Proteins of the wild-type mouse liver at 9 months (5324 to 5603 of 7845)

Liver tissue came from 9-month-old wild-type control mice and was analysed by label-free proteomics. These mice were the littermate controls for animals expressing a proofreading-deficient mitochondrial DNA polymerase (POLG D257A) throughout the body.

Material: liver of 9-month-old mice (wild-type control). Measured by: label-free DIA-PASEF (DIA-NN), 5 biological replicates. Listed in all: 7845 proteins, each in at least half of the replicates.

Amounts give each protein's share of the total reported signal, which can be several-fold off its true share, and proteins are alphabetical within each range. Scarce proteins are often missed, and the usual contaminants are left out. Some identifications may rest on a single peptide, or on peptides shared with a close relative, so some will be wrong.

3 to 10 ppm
1810009N02Rik
25E2
Aagab
Abi3
Ablim3
Adcy9
Aldh1l2
Alg11
Alpk2
Anapc4
Anapc7
Ap1g2
Ap4e1
Apbb1ip
Aplp2
Appl2
Arhgap6
Arhgef11
Arid2
Atf7ip
Atg12
Atp6ap1
Atxn7l3b
B4gat1
Bag2
Bltp3a
Bnip2
Bod1
Borcs5
Borcs6
Bpnt2
Brap
Brd2
Brd8
Capn7
Casp9
Ccdc91
Cd151
Cd34
Cdc34
Cdc37l1
Cdk7
Cdkn2c
Cebpb
Celsr3
Cep250
Chd1
Cic
Cirbp
Clcn3
Clec1b
Cnot7
Cnst
Commd6
Cox17
Cpb2
Cradd
Crybg3
Crym
Ctbp2
Ctc1
Cyb5d2
Cyld
Cyp2c38
Dcun1d5
Ddx24
Ddx50
Ddx54
Dennd4b
Dicer1
Dmxl1
Dnaja4
Dnajc28
Dtnbp1
Dyrk1a
Ell
Elp4
Ep400
Epn2
Exog
Exosc1
Fam120c
Fam151b
Fbxo7
Fcer1g
Fntb
Foxk1
Fry
Gde1
Gga2
Gipc1
Glrx2
Gmfg
Gnpda2
Grk6
Gtf2a1
Gtf2e1
Gtf3c2
Heatr6
Hgfac
Hook1
Ibtk
Idua
Igkv1-135
Igkv6-32
Irak1
Isca1
Itpkb
Jmjd6
Kctd12b
Kdm2a
Kidins220
Kif3b
Klc2
Klhdc4
Klhdc7a
Ksr1
Lmod2
Lrrc43
Lztfl1
Maea
Maged1
Mapk8ip3
Mast4
Max
Mbnl1
Med23
Mettl16
Mettl2
Mettl9
Mkln1
Mrm2
Mtrf1l
Myadm
N4bp2
Naa30
Nagpa
Nbn
Ncf4
Ndel1
Ndufaf6
Nelfa
Nfix
Nostrin
Nrm
Ntmt1
Nubp2
Oas1a
Ogfod3
Ormdl1
Ormdl3
Otulinl
P2rx7
Pard6b
Pbxip1
Pdf
Pdgfrb
Phip
Pih1d1
Pik3cb
Pik3cd
Pip5k1c
Plxna1
Pnpla7
Poglut2
Pomp
Ppic
Ppm1k
Ppp1r3b
Ppp1r9b
Praf2
Prdm10
Prepl
Prmt7
Prob1
Pten
Pyroxd2
Q8WUR0, Protein C19orf12 homolog
R3hdm1
Rab30
Rb1cc1
Rbl2
Rbm19
Rdh13
Rfc5
Rictor
Rif1
Rilpl1
Ripor1
Rnase4
Rnaseh2a
Rnasel
Rnf126
Rnf13
Rnf170
Rngtt
rp9
Rps6ka4
Rrp1
Rrp1b
Rrp7a
S100a8
Sap130
Sirt7
Slc22a26
Slc2a1
Slc35e1
Slc6a9
Smap1
Smg1
Smndc1
Sms
Smtn
Snrpc
Sorl1
Sox6
Sp110
Ssh3
Sting1
Swi5
Taf4
Taf5
Tank
Tarbp2
Tbc1d1
Tbc1d10b
Tdrp
Tecpr1
Terf2ip
Tgfb1i1
Tgfbrap1
Tk2
Tlcd1
Tlr3
Tm6sf2
Tm7sf3
Tmem131
Tmem243
Tmem245
Top2a
Tppp
Trappc10
Trappc2
Trim2
Trim21
Trim3
Trim34a
Trir
Tsc2
Tsc22d1
Tsc22d4
Tspan4
Tssc4
Tstd1
Ttc7b
Ubac1
Ubac2
Ube2e2
Ube2f
Ube2j2
Ubl7
Ubr7
Upf3b
Urgcp
Usp48
Vps50
Vti1a
Wdr4
Wdr89
Xrcc1
Yipf6
Ypel5
Ythdc1
Yy1
Zc3h13
Zfand6
Zhx2
Zmiz2
Znf148
Znf318